Polar metabolites in untreated human 143B osteosarcoma cells

Human 143B osteosarcoma cells were grown in high-glucose medium with dialysed serum and given only the ethanol vehicle for 24 hours. Polar metabolites were extracted in cold organic solvent and measured by HILIC liquid chromatography–mass spectrometry. These cells serve as the baseline for studying how pyrimidine synthesis depends on mitochondrial respiration, since the human pyrimidine enzyme DHODH passes electrons to ubiquinone in the inner mitochondrial membrane.

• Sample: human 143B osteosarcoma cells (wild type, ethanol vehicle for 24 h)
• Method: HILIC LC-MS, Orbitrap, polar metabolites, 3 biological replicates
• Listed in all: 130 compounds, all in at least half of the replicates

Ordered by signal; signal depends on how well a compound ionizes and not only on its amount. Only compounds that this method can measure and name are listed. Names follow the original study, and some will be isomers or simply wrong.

1. Phosphocholine
2. Glutamine
3. Leucine or Isoleucine
4. Proline
5. Phenylalanine
6. Pantothenic acid
7. Glutamic acid
8. Tyrosine
9. Glutathione
10. Valine
11. Citric acid
12. Threonine
13. Lactic acid
14. Methionine
15. N-Acetylaspartic acid
16. UDP-N-acetylglucosamine
17. Tryptophan
18. Trigonelline
19. Histidine
20. ATP
21. Creatine
22. Sarcosine
23. Alanine
24. Adenosine
25. NAD+
26. Lysine
27. Malic acid
28. Serine
29. Methylthioadenosine
30. Hexose phosphate
31. Aspartic acid
32. Nicotinamide
33. GTP
34. Nicotinic acid
35. Ketoleucine
36. Ornithine
37. S-Adenosylmethionine
38. trans-Aconitic acid (tentative)
39. 2-Phosphoglyceric acid
40. Pyridoxal
41. UTP
42. ADP
43. CTP
44. Asparagine
45. Pyruvic acid
46. Betaine
47. Methionine sulfoxide
48. Cystathionine
49. N-Acetylglutamine
50. Erythronic acid (tentative)
51. beta-Alanine
52. Thiamine (tentative)
53. NADH
54. 3-(3-Hydroxyphenyl)-3-hydroxypropanoic acid
55. 4-Hydroxyphenyllactic acid
56. Glycine
57. 2-Hydroxyglutaric acid
58. gamma-Glutamylglutamic acid
59. N-Acetylglutamic acid
60. Glutathione disulfide
61. 7-Methylguanine (tentative)
62. N-Acetylneuraminic acid
63. Kynurenine
64. GDP
65. N-Acetylaspartylglutamic acid
66. 2-Oxoglutaric acid
67. Carnitine
68. gamma-Glutamylglutamine
69. CAR 3:0
70. Cyclic CMP
71. Ergothioneine
72. Dihydroxyacetone phosphate or Glyceraldehyde phosphate
73. Sedoheptulose 7-phosphate
74. Phosphoenolpyruvic acid
75. AMP
76. N6,N6,N6-Trimethyllysine
77. Inositol
78. UDP-glucuronic acid
79. CMP-N-acetylneuraminic acid
80. CDP
81. N6-Acetyllysine
82. CAR 4:0;Me
83. NADP+
84. CAR 2:0
85. Taurine
86. 5-Hydroxyindoleacetic acid (tentative)
87. Phosphocreatine
88. Phosphoserine
89. CMP
90. Ribose 5-phosphate (tentative)
91. 3-Dehydroxycarnitine
92. CAR 3:0;2Me
93. Itaconic acid
94. Riboflavin
95. Argininosuccinic acid
96. N-Acetylserotonin
97. Folic acid
98. Deoxycytidine
99. Cytidine
100. UDP-glucose
101. Creatinine (tentative)
102. S-Adenosylhomocysteine
103. Guanosine
104. Acetyl-CoA
105. S-(2-Succinyl)glutathione
106. ADP-glucose or GDP-fucose
107. Cysteine-S-sulfate
108. cAMP
109. CDP-choline
110. Methyluridine (tentative)
111. CAR 5:0
112. GMP
113. Orotic acid
114. Coenzyme A
115. Inosine
116. dTTP (tentative)
117. CDP-ethanolamine
118. Hypotaurine
119. gamma-Glutamylcysteine
120. ADP-ribose
121. 5-Aminolevulinic acid (tentative)
122. FAD
123. 4a-Carbinolamine tetrahydrobiopterin
124. N-Acetylhistidine (tentative)
125. Uracil
126. N-Monomethylarginine
127. FGAR (tentative)
128. UMP
129. Orotidine
130. IMP

Phosphocholine leads the list, followed by glutamine and several essential amino acids taken up from the medium, which is typical of fast-growing tumour cells. Pyrimidine pathway intermediates such as orotic acid, orotidine and UMP rank low.